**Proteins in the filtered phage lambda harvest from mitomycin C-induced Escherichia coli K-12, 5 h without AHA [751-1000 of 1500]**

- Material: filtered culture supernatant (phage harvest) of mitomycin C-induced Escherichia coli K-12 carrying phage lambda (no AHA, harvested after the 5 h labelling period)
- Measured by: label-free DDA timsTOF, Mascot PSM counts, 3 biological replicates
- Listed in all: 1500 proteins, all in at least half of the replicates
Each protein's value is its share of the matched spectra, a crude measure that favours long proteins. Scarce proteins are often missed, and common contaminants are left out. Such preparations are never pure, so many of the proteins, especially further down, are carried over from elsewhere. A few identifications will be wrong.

| Gene | Name | Matched species | Share (ppm) | Detected in | Usual location |
| --- | --- | --- | --- | --- | --- |
| gldA | Glycerol dehydrogenase | Escherichia coli | 250 | 3/3 |  |
| rsmB | Ribosomal RNA small subunit methyltransferase B | Escherichia coli | 250 | 3/3 | cytoplasm |
| ubiE | Ubiquinone/menaquinone biosynthesis C-methyltransferase UbiE | Escherichia coli | 250 | 3/3 | cytoplasm |
| thiI | tRNA sulfurtransferase | Escherichia coli | 250 | 3/3 | cytoplasm |
| frsA | Esterase FrsA | Escherichia coli | 250 | 3/3 |  |
| agp | Glucose-1-phosphatase | Escherichia coli | 250 | 3/3 | periplasm |
| ptsN | Nitrogen regulatory protein | Escherichia coli | 250 | 3/3 | cytoplasm |
| cspE | Cold shock-like protein CspE | Escherichia coli | 250 | 3/3 | cytoplasm |
| ybiV | Sugar phosphatase YbiV | Escherichia coli | 250 | 3/3 |  |
| yidR | Uncharacterized protein YidR | Escherichia coli | 250 | 3/3 |  |
| cysH | Phosphoadenosine 5'-phosphosulfate reductase | Escherichia coli | 250 | 3/3 | cytoplasm |
| queC | 7-cyano-7-deazaguanine synthase | Escherichia coli | 250 | 3/3 |  |
| mpl | UDP-N-acetylmuramate--L-alanyl-gamma-D-glutamyl-meso-2,6-diaminoheptandioate ligase | Escherichia coli | 250 | 3/3 | secreted |
| yggN | Uncharacterized protein YggN | Escherichia coli | 240 | 3/3 |  |
| cysB | HTH-type transcriptional regulator CysB | Escherichia coli | 240 | 3/3 | cytoplasm |
| mprA | Transcriptional repressor MprA | Escherichia coli | 240 | 3/3 |  |
| fliN | Flagellar motor switch protein FliN | Escherichia coli | 240 | 3/3 | cell inner membrane and bacterial flagellum basal body |
| stpA | DNA-binding protein StpA | Escherichia coli | 240 | 3/3 | cytoplasm and nucleoid |
| yfgD | Uncharacterized protein YfgD | Escherichia coli | 240 | 3/3 |  |
| oppD | Oligopeptide transport ATP-binding protein OppD | Escherichia coli | 240 | 3/3 | cell inner membrane |
| truD | tRNA pseudouridine synthase D | Escherichia coli | 240 | 3/3 |  |
| sufS | Cysteine desulfurase | Escherichia coli | 240 | 3/3 | cytoplasm |
| pspA | Phage shock protein A | Escherichia coli | 240 | 3/3 | cytoplasm and cell inner membrane |
| pntB | NAD(P) transhydrogenase subunit beta | Escherichia coli | 240 | 3/3 | cell inner membrane |
| sbmC | DNA gyrase inhibitor | Escherichia coli | 240 | 3/3 | cytoplasm |
| dnaJ | Chaperone protein DnaJ | Escherichia coli | 240 | 3/3 | cytoplasm |
| dkgA | Methylglyoxal reductase DkgA | Escherichia coli | 240 | 3/3 | cytoplasm |
| cdd | Cytidine deaminase | Escherichia coli | 240 | 3/3 |  |
| secG | Protein-export membrane protein SecG | Escherichia coli | 240 | 3/3 | cell inner membrane |
| ftsY | Signal recognition particle receptor FtsY | Escherichia coli | 240 | 3/3 | cell inner membrane and cytoplasm |
| grxD | Glutaredoxin 4 | Escherichia coli | 230 | 3/3 | cytoplasm |
| speC | Constitutive ornithine decarboxylase | Escherichia coli | 230 | 3/3 |  |
| ydcL | Uncharacterized lipoprotein YdcL | Escherichia coli | 230 | 3/3 | cell membrane |
| msrA | Peptide methionine sulfoxide reductase MsrA | Escherichia coli | 230 | 3/3 |  |
| secF | Protein translocase subunit SecF | Escherichia coli | 230 | 3/3 | cell inner membrane |
| torA | Trimethylamine-N-oxide reductase 1 | Escherichia coli | 230 | 3/3 | periplasm |
| selA | L-seryl-tRNA(Sec) selenium transferase | Escherichia coli | 230 | 3/3 | cytoplasm |
| queA | S-adenosylmethionine:tRNA ribosyltransferase-isomerase | Escherichia coli | 230 | 3/3 | cytoplasm |
| ynjE | Thiosulfate sulfurtransferase YnjE | Escherichia coli | 230 | 3/3 | periplasm |
| glgX | Glycogen debranching enzyme | Escherichia coli | 230 | 3/3 |  |
| fliF | Flagellar M-ring protein | Escherichia coli | 230 | 3/3 | cell inner membrane and bacterial flagellum basal body |
| folX | Dihydroneopterin triphosphate 2'-epimerase | Escherichia coli | 230 | 3/3 |  |
| yfgM | Ancillary SecYEG translocon subunit | Escherichia coli | 230 | 3/3 | cell inner membrane |
| mrp | Iron-sulfur cluster carrier protein | Escherichia coli | 230 | 3/3 |  |
| flgD | Basal-body rod modification protein FlgD | Escherichia coli | 230 | 3/3 |  |
| azoR | FMN-dependent NADH:quinone oxidoreductase | Escherichia coli | 230 | 3/3 |  |
| kch | Voltage-gated potassium channel Kch | Escherichia coli | 230 | 3/3 | cell inner membrane |
| metN | Methionine import ATP-binding protein MetN | Escherichia coli | 220 | 3/3 | cell inner membrane |
| ninB | Protein ninB | Enterobacteria phage P21 | 220 | 3/3 |  |
| dacA | D-alanyl-D-alanine carboxypeptidase DacA | Escherichia coli | 220 | 3/3 | cell inner membrane |
| yhbS | Uncharacterized N-acetyltransferase YhbS | Escherichia coli | 220 | 3/3 |  |
| hslV | ATP-dependent protease subunit HslV | Escherichia coli | 220 | 3/3 | cytoplasm |
| oppF | Oligopeptide transport ATP-binding protein OppF | Escherichia coli | 220 | 3/3 | cell inner membrane |
| proB | Glutamate 5-kinase | Escherichia coli | 220 | 3/3 | cytoplasm |
| flgM | Negative regulator of flagellin synthesis | Escherichia coli | 220 | 3/3 |  |
| rluD | Ribosomal large subunit pseudouridine synthase D | Escherichia coli | 220 | 3/3 | cytoplasm |
| arcB | Aerobic respiration control sensor protein ArcB | Escherichia coli | 220 | 3/3 | cell inner membrane |
| yajL | Protein/nucleic acid deglycase 3 | Escherichia coli | 220 | 3/3 |  |
| rcsD | Phosphotransferase RcsD | Escherichia coli | 220 | 3/3 | cell inner membrane |
| cysA | Sulfate/thiosulfate import ATP-binding protein CysA | Escherichia coli | 220 | 3/3 | cell inner membrane |
| crl | Sigma factor-binding protein Crl | Escherichia coli | 220 | 3/3 | cytoplasm |
| yddB | Uncharacterized protein YddB | Escherichia coli | 220 | 2/3 | cell outer membrane |
| A0A0K2FIE2 | HNH nuclease domain-containing protein | Lambdavirus lambda | 220 | 3/3 |  |
| yggX | Probable Fe(2+)-trafficking protein | Escherichia coli | 220 | 3/3 |  |
| rlpA | Endolytic peptidoglycan transglycosylase RlpA | Escherichia coli | 220 | 3/3 | cell membrane |
| ubiD | 3-octaprenyl-4-hydroxybenzoate carboxy-lyase | Escherichia coli | 220 | 3/3 | cell membrane |
| uspF | Universal stress protein F | Escherichia coli | 220 | 3/3 |  |
| argB | Acetylglutamate kinase | Escherichia coli | 220 | 3/3 | cytoplasm |
| ybaY | Uncharacterized lipoprotein YbaY | Escherichia coli | 220 | 3/3 | cell membrane |
| orn | Oligoribonuclease | Escherichia coli | 220 | 3/3 | cytoplasm |
| erfK | Probable L,D-transpeptidase ErfK/SrfK | Escherichia coli | 220 | 3/3 | periplasm |
| rstA | Transcriptional regulatory protein RstA | Escherichia coli | 210 | 3/3 | cytoplasm |
| rpsH | Small ribosomal subunit protein uS8 | Escherichia coli | 210 | 3/3 |  |
| nrdF | Ribonucleoside-diphosphate reductase 2 subunit beta | Escherichia coli | 210 | 3/3 |  |
| mrr | Type IV methyl-directed restriction enzyme EcoKMrr | Escherichia coli | 210 | 3/3 |  |
| parE | DNA topoisomerase 4 subunit B | Escherichia coli | 210 | 3/3 |  |
| tar | Methyl-accepting chemotaxis protein II | Escherichia coli | 210 | 3/3 | cell inner membrane |
| A0A0K2FI60 | Lipoprotein Bor | Lambdavirus lambda | 210 | 3/3 |  |
| diaA | DnaA initiator-associating protein DiaA | Escherichia coli | 210 | 3/3 |  |
| yhdE | dTTP/UTP pyrophosphatase | Escherichia coli | 210 | 3/3 | cytoplasm |
| nlpA | Lipoprotein 28 | Escherichia coli | 210 | 3/3 | cell inner membrane |
| murF | UDP-N-acetylmuramoyl-tripeptide--D-alanyl-D-alanine ligase | Escherichia coli | 210 | 3/3 | cytoplasm |
| ompR | DNA-binding dual transcriptional regulator OmpR | Escherichia coli | 210 | 3/3 | cytoplasm |
| ybjI | 5-amino-6-(5-phospho-D-ribitylamino)uracil phosphatase YbjI | Escherichia coli | 210 | 3/3 |  |
| kbl | 2-amino-3-ketobutyrate coenzyme A ligase | Escherichia coli | 210 | 3/3 |  |
| flgH | Flagellar L-ring protein | Escherichia coli | 210 | 3/3 | cell outer membrane and bacterial flagellum basal body |
| ybaK | Cys-tRNA(Pro)/Cys-tRNA(Cys) deacylase YbaK | Escherichia coli | 210 | 3/3 | cytoplasm |
| ilvI | Acetolactate synthase isozyme 3 large subunit | Escherichia coli | 210 | 3/3 |  |
| mdaB | NADPH:quinone oxidoreductase MdaB | Escherichia coli | 210 | 3/3 | cytoplasm |
| queF | NADPH-dependent 7-cyano-7-deazaguanine reductase | Escherichia coli | 210 | 3/3 | cytoplasm |
| metF | 5,10-methylenetetrahydrofolate reductase | Escherichia coli | 210 | 3/3 |  |
| nadB | L-aspartate oxidase | Escherichia coli | 210 | 3/3 | cytoplasm |
| lpxA | Acyl-[acyl-carrier-protein]--UDP-N-acetylglucosamine O-acyltransferase | Escherichia coli | 210 | 3/3 | cytoplasm |
| rbfA | 30S ribosome-binding factor | Escherichia coli | 210 | 3/3 | cytoplasm |
| ybjP | Uncharacterized lipoprotein YbjP | Escherichia coli | 210 | 3/3 | cell membrane |
| nuoC | NADH-quinone oxidoreductase subunit C/D | Escherichia coli | 210 | 3/3 | cell inner membrane |
| oxyR | DNA-binding transcriptional dual regulator OxyR | Escherichia coli | 210 | 3/3 |  |
| gnsB | Protein GnsB | Escherichia coli | 210 | 3/3 |  |
| hemE | Uroporphyrinogen decarboxylase | Escherichia coli | 210 | 3/3 | cytoplasm |
| secD | Protein translocase subunit SecD | Escherichia coli | 200 | 3/3 | cell inner membrane |
| A0A0K2FIS6 | Protein ninG | Lambdavirus lambda | 200 | 3/3 |  |
| mdoH | Glucans biosynthesis glucosyltransferase H | Escherichia coli | 200 | 3/3 | cell inner membrane |
| gpmB | Probable phosphoglycerate mutase GpmB | Escherichia coli | 200 | 3/3 |  |
| hslO | 33 kDa chaperonin | Escherichia coli | 200 | 3/3 | cytoplasm |
| modA | Molybdate-binding protein ModA | Escherichia coli | 200 | 3/3 | periplasm |
| nagZ | Beta-hexosaminidase | Escherichia coli | 200 | 3/3 | cytoplasm |
| hrpA | ATP-dependent RNA helicase HrpA | Escherichia coli | 200 | 3/3 |  |
| rapZ | RNase adapter protein RapZ | Escherichia coli | 200 | 3/3 |  |
| lpxD | UDP-3-O-(3-hydroxymyristoyl)glucosamine N-acyltransferase | Escherichia coli | 200 | 3/3 |  |
| ygiC | Putative acid--amine ligase YgiC | Escherichia coli | 200 | 3/3 |  |
| yjeI | Uncharacterized protein YjeI | Escherichia coli | 200 | 3/3 |  |
| glnQ | Glutamine transport ATP-binding protein GlnQ | Escherichia coli | 200 | 3/3 | cell inner membrane |
| rpoN | RNA polymerase sigma-54 factor | Escherichia coli | 200 | 3/3 |  |
| rna | Ribonuclease I | Escherichia coli | 200 | 3/3 | periplasm and cytoplasm |
| flgE | Flagellar hook protein FlgE | Escherichia coli | 200 | 3/3 | bacterial flagellum basal body |
| ffh | Signal recognition particle protein | Escherichia coli | 200 | 3/3 | cytoplasm |
| ydfZ | Putative selenoprotein YdfZ | Escherichia coli | 200 | 3/3 |  |
| rplX | Large ribosomal subunit protein uL24 | Escherichia coli | 200 | 3/3 |  |
| dsbG | Thiol:disulfide interchange protein DsbG | Escherichia coli | 200 | 3/3 | periplasm |
| rpsK | Small ribosomal subunit protein uS11 | Escherichia coli | 190 | 3/3 |  |
| mlaC | Intermembrane phospholipid transport system binding protein MlaC | Escherichia coli | 190 | 3/3 | periplasm |
| moaE | Molybdopterin synthase catalytic subunit | Escherichia coli | 190 | 3/3 |  |
| nudK | GDP-mannose pyrophosphatase | Escherichia coli | 190 | 3/3 |  |
| yhaJ | Probable HTH-type transcriptional regulator YhaJ | Escherichia coli | 190 | 3/3 |  |
| pal | Peptidoglycan-associated lipoprotein | Escherichia coli | 190 | 3/3 | cell outer membrane |
| nadK | NAD kinase | Escherichia coli | 190 | 3/3 | cytoplasm |
| ykgM | Large ribosomal subunit protein bL31B | Escherichia coli | 190 | 3/3 |  |
| ygeA | Broad specificity amino-acid racemase YgeA | Escherichia coli | 190 | 3/3 |  |
| uxuA | Mannonate dehydratase | Escherichia coli | 190 | 3/3 |  |
| yjaG | Uncharacterized protein YjaG | Escherichia coli | 190 | 3/3 |  |
| nusG | Transcription termination/antitermination protein NusG | Escherichia coli | 190 | 3/3 |  |
| ispF | 2-C-methyl-D-erythritol 2,4-cyclodiphosphate synthase | Escherichia coli | 190 | 3/3 |  |
| fnr | Fumarate and nitrate reduction regulatory protein | Escherichia coli | 190 | 3/3 | cytoplasm |
| yecA | Uncharacterized protein YecA | Escherichia coli | 190 | 3/3 |  |
| nnr | Bifunctional NAD(P)H-hydrate repair enzyme Nnr | Escherichia coli | 190 | 3/3 |  |
| lamB | Maltoporin | Escherichia coli | 190 | 3/3 | cell outer membrane |
| fumB | Fumarate hydratase class I, anaerobic | Escherichia coli | 190 | 3/3 |  |
| ydhF | Oxidoreductase YdhF | Escherichia coli | 190 | 3/3 |  |
| avtA | Valine--pyruvate aminotransferase | Escherichia coli | 190 | 3/3 | cytoplasm |
| hemX | Protein HemX | Escherichia coli | 190 | 3/3 | cell inner membrane |
| cnoX | Chaperedoxin | Escherichia coli | 190 | 3/3 |  |
| baeR | Transcriptional regulatory protein BaeR | Escherichia coli | 190 | 3/3 | cytoplasm |
| tehB | Tellurite methyltransferase | Escherichia coli | 190 | 3/3 | cytoplasm |
| rob | Right origin-binding protein | Escherichia coli | 180 | 3/3 |  |
| nikR | Nickel-responsive regulator | Escherichia coli | 180 | 3/3 |  |
| rpsL | Small ribosomal subunit protein uS12 | Escherichia coli | 180 | 3/3 |  |
| rnc | Ribonuclease 3 | Escherichia coli | 180 | 3/3 | cytoplasm |
| ydgJ | Uncharacterized oxidoreductase YdgJ | Escherichia coli | 180 | 3/3 |  |
| mukF | Chromosome partition protein MukF | Escherichia coli | 180 | 3/3 | cytoplasm and nucleoid |
| yiiM | Protein YiiM | Escherichia coli | 180 | 3/3 |  |
| purN | Phosphoribosylglycinamide formyltransferase | Escherichia coli | 180 | 3/3 |  |
| pdhR | Pyruvate dehydrogenase complex repressor | Escherichia coli | 180 | 3/3 |  |
| ycbZ | Putative Lon protease homolog | Escherichia coli | 180 | 3/3 |  |
| lptA | Lipopolysaccharide export system protein LptA | Escherichia coli | 180 | 3/3 | periplasm |
| livF | High-affinity branched-chain amino acid transport ATP-binding protein LivF | Escherichia coli | 180 | 3/3 |  |
| ycdX | Probable phosphatase YcdX | Escherichia coli | 170 | 3/3 |  |
| gatB | PTS system galactitol-specific EIIB component | Escherichia coli | 170 | 3/3 | cytoplasm |
| ybdL | Methionine aminotransferase | Escherichia coli | 170 | 3/3 | cytoplasm |
| yheS | Probable ATP-binding protein YheS | Escherichia coli | 170 | 3/3 |  |
| ldcA | Murein tetrapeptide carboxypeptidase | Escherichia coli | 170 | 3/3 | cytoplasm |
| hisH | Imidazole glycerol phosphate synthase subunit HisH | Escherichia coli | 170 | 3/3 | cytoplasm |
| aroL | Shikimate kinase 2 | Escherichia coli | 170 | 3/3 | cytoplasm |
| cyaY | Iron-sulfur cluster assembly protein CyaY | Escherichia coli | 170 | 3/3 |  |
| folP | Dihydropteroate synthase | Escherichia coli | 170 | 3/3 |  |
| amyA | Cytoplasmic alpha-amylase | Escherichia coli | 170 | 3/3 | cytoplasm |
| bamD | Outer membrane protein assembly factor BamD | Escherichia coli | 170 | 3/3 | cell outer membrane |
| seqA | Negative modulator of initiation of replication | Escherichia coli | 170 | 3/3 | cytoplasm |
| yciH | Uncharacterized protein YciH | Escherichia coli | 170 | 3/3 |  |
| ribA | GTP cyclohydrolase-2 | Escherichia coli | 170 | 3/3 |  |
| yoaB | RutC family protein YoaB | Escherichia coli | 170 | 3/3 |  |
| mqo | Probable malate:quinone oxidoreductase | Escherichia coli | 170 | 3/3 |  |
| kdgR | HTH-type transcriptional regulator KdgR | Escherichia coli | 170 | 3/3 | cytoplasm |
| rplN | Large ribosomal subunit protein uL14 | Escherichia coli | 170 | 3/3 |  |
| ymdB | O-acetyl-ADP-ribose deacetylase | Escherichia coli | 170 | 3/3 |  |
| entH | Proofreading thioesterase EntH | Escherichia coli | 170 | 3/3 | cytoplasm |
| yiaF | Uncharacterized protein YiaF | Escherichia coli | 170 | 3/3 |  |
| yjhU | Uncharacterized transcriptional regulator YjhU | Escherichia coli | 170 | 3/3 |  |
| dsbA | Thiol:disulfide interchange protein DsbA | Escherichia coli | 170 | 3/3 | periplasm |
| artP | Arginine transport ATP-binding protein ArtP | Escherichia coli | 170 | 3/3 | cell inner membrane |
| mrcA | Penicillin-binding protein 1A | Escherichia coli | 170 | 3/3 | cell inner membrane |
| lpoA | Penicillin-binding protein activator LpoA | Escherichia coli | 160 | 3/3 | cell outer membrane |
| rnk | Regulator of nucleoside diphosphate kinase | Escherichia coli | 160 | 3/3 |  |
| nohA | Prophage DNA-packing protein NohA | Escherichia coli | 160 | 3/3 |  |
| pstS | Phosphate-binding protein PstS | Escherichia coli | 160 | 3/3 | periplasm |
| ihfB | Integration host factor subunit beta | Escherichia coli | 160 | 3/3 | cytoplasm |
| plsB | Glycerol-3-phosphate acyltransferase | Escherichia coli | 160 | 3/3 | cell inner membrane |
| pdxI | Pyridoxine 4-dehydrogenase | Escherichia coli | 160 | 3/3 |  |
| ycdY | Chaperone protein YcdY | Escherichia coli | 160 | 3/3 |  |
| dcrB | Inner membrane lipoprotein DcrB | Escherichia coli | 160 | 3/3 | cell membrane |
| gmhB | D-glycero-beta-D-manno-heptose-1,7-bisphosphate 7-phosphatase | Escherichia coli | 160 | 3/3 | cytoplasm |
| fruB | Multiphosphoryl transfer protein | Escherichia coli | 160 | 3/3 | cytoplasm |
| msyB | Acidic protein MsyB | Escherichia coli | 160 | 3/3 |  |
| fre | NAD(P)H-flavin reductase | Escherichia coli | 160 | 3/3 |  |
| feoB | Fe(2+) transporter FeoB | Escherichia coli | 160 | 3/3 | cell inner membrane |
| rsmE | Ribosomal RNA small subunit methyltransferase E | Escherichia coli | 160 | 3/3 | cytoplasm |
| hdeA | Acid stress chaperone HdeA | Escherichia coli | 160 | 3/3 | periplasm |
| rlmM | Ribosomal RNA large subunit methyltransferase M | Escherichia coli | 160 | 3/3 | cytoplasm |
| rsmH | Ribosomal RNA small subunit methyltransferase H | Escherichia coli | 160 | 3/3 | cytoplasm |
| zipA | Cell division protein ZipA | Escherichia coli | 160 | 3/3 | cell inner membrane |
| rseB | Sigma-E factor regulatory protein RseB | Escherichia coli | 160 | 3/3 | periplasm |
| glpR | Glycerol-3-phosphate regulon repressor | Escherichia coli | 160 | 3/3 |  |
| rplM | Large ribosomal subunit protein uL13 | Escherichia coli | 150 | 3/3 |  |
| msrB | Peptide methionine sulfoxide reductase MsrB | Escherichia coli | 150 | 3/3 |  |
| yheO | Uncharacterized protein YheO | Escherichia coli | 150 | 3/3 |  |
| spoT | Bifunctional (p)ppGpp synthase/hydrolase SpoT | Escherichia coli | 150 | 3/3 | cytoplasm |
| ttcA | tRNA-cytidine(32) 2-sulfurtransferase | Escherichia coli | 150 | 3/3 | cytoplasm |
| hemY | Protein HemY | Escherichia coli | 150 | 3/3 | cell inner membrane |
| lptB | Lipopolysaccharide export system ATP-binding protein LptB | Escherichia coli | 150 | 3/3 | cytoplasm and cell inner membrane |
| mutS | DNA mismatch repair protein MutS | Escherichia coli | 150 | 3/3 |  |
| deoA | Thymidine phosphorylase | Escherichia coli | 150 | 3/3 |  |
| pitA | Low-affinity inorganic phosphate transporter PitA | Escherichia coli | 150 | 3/3 | cell inner membrane |
| tnaA | Tryptophanase | Escherichia coli | 150 | 3/3 |  |
| prmA | Ribosomal protein L11 methyltransferase | Escherichia coli | 150 | 3/3 | cytoplasm |
| rlmJ | Ribosomal RNA large subunit methyltransferase J | Escherichia coli | 150 | 3/3 |  |
| glgB | 1,4-alpha-glucan branching enzyme GlgB | Escherichia coli | 150 | 3/3 |  |
| ribF | Bifunctional riboflavin kinase/FMN adenylyltransferase | Escherichia coli | 150 | 3/3 |  |
| mlaD | Intermembrane phospholipid transport system binding protein MlaD | Escherichia coli | 150 | 3/3 | cell inner membrane |
| ade | Adenine deaminase | Escherichia coli | 150 | 3/3 |  |
| rlmB | 23S rRNA (guanosine-2'-O-)-methyltransferase RlmB | Escherichia coli | 150 | 3/3 | cytoplasm |
| ruvA | Holliday junction branch migration complex subunit RuvA | Escherichia coli | 150 | 3/3 | cytoplasm |
| gcvR | Glycine cleavage system transcriptional repressor | Escherichia coli | 150 | 3/3 | cytoplasm |
| torC | Cytochrome c-type protein TorC | Escherichia coli | 150 | 3/3 | cell inner membrane |
| bioB | Biotin synthase | Escherichia coli | 150 | 3/3 |  |
| lplA | Lipoate-protein ligase A | Escherichia coli | 150 | 3/3 | cytoplasm |
| argA | Amino-acid acetyltransferase | Escherichia coli | 150 | 3/3 | cytoplasm |
| ycgL | Protein YcgL | Escherichia coli | 150 | 3/3 |  |
| nudF | ADP-ribose pyrophosphatase | Escherichia coli | 150 | 3/3 |  |
| proP | Proline/betaine transporter | Escherichia coli | 150 | 3/3 | cell inner membrane |
| nfo | Endonuclease 4 | Escherichia coli | 150 | 3/3 |  |
| ispH | 4-hydroxy-3-methylbut-2-enyl diphosphate reductase | Escherichia coli | 150 | 3/3 |  |
| sodC | Superoxide dismutase [Cu-Zn] | Escherichia coli | 150 | 3/3 | periplasm |
| tcyP | L-cystine transporter TcyP | Escherichia coli | 150 | 3/3 | cell inner membrane |
| dapF | Diaminopimelate epimerase | Escherichia coli | 140 | 3/3 | cytoplasm |
| rsmA | Ribosomal RNA small subunit methyltransferase A | Escherichia coli | 140 | 3/3 | cytoplasm |
| rsmF | Ribosomal RNA small subunit methyltransferase F | Escherichia coli | 140 | 3/3 | cytoplasm |
| murC | UDP-N-acetylmuramate--L-alanine ligase | Escherichia coli | 140 | 3/3 | cytoplasm |
| cysG | Siroheme synthase | Escherichia coli | 140 | 3/3 |  |
| lepB | Signal peptidase I | Escherichia coli | 140 | 3/3 | cell inner membrane |
| era | GTPase Era | Escherichia coli | 140 | 3/3 | cytoplasm and cell inner membrane |
| yjgR | Uncharacterized protein YjgR | Escherichia coli | 140 | 3/3 |  |
| secY | Protein translocase subunit SecY | Escherichia coli | 140 | 3/3 | cell inner membrane |
| yebF | Protein YebF | Escherichia coli | 140 | 3/3 | secreted |
| darP | Dual-action ribosomal maturation protein DarP | Escherichia coli | 140 | 3/3 | cytoplasm |
| patD | Gamma-aminobutyraldehyde dehydrogenase | Escherichia coli | 140 | 3/3 |  |
| ygfB | UPF0149 protein YgfB | Escherichia coli | 140 | 3/3 |  |
| rcsF | Outer membrane lipoprotein RcsF | Escherichia coli | 140 | 3/3 | cell outer membrane |
| mnmG | tRNA uridine 5-carboxymethylaminomethyl modification enzyme MnmG | Escherichia coli | 140 | 3/3 | cytoplasm |
| manZ | PTS system mannose-specific EIID component | Escherichia coli | 140 | 3/3 | cell inner membrane |
| mscK | Mechanosensitive channel MscK | Escherichia coli | 140 | 3/3 | cell inner membrane |
| aldB | Aldehyde dehydrogenase B | Escherichia coli | 140 | 3/3 |  |